Kremen protein 2 (KREMEN2) in Homo sapiens

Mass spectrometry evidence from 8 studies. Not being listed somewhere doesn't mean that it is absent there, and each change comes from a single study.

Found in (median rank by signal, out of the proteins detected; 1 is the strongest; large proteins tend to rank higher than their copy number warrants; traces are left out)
- choroid plexus organoids	no. 1500 of 6300 (1 study)
- cerebral organoids	no. 3200 of 6800 (2 studies, 2500 to 4000)
- oral squamous cell carcinoma	no. 3000 of 4600 (1 study)
- A2780 cells	no. 4700 of 7300 (1 study)
- MCF7 cells	no. 5900 of 8900 (1 study)

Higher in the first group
- laser-microdissected cells from formalin-fixed prostate tissue of a patient with signet ring cell carcinoma | signet ring carcinoma cells vs non-cancerous epithelial cells | 2.7-fold (n=3)

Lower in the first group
- human HCT-116 colon cancer cells | CB093 (24 h) vs DMSO | 4.3-fold (n=4)
- human HMC3 microglial cells | narciclasine (24 h) vs DMSO | 3-fold (n=3)